PI 37:6

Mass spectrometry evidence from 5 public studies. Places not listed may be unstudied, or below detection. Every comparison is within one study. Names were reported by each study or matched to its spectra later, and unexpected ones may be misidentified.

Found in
- blood plasma (Mus musculus)  2 studies
- blood plasma (Homo sapiens)  1 study
- HT-1080 cells (Homo sapiens)  1 study
- heart (Mus musculus)  1 study

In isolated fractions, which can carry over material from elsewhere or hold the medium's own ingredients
- kidney cortex, mitochondria (Rattus norvegicus)  1 study

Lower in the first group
- atria of approximately 20-week-old male FVB/N mice; dnPI3K transgene (homozygous) vs non-transgenic, males: 2× (n=7)
- blood plasma of adult male FVB/NJ mice; streptozotocin-induced diabetes (16 weeks) vs non-diabetic vehicle: 2.6× (n=6)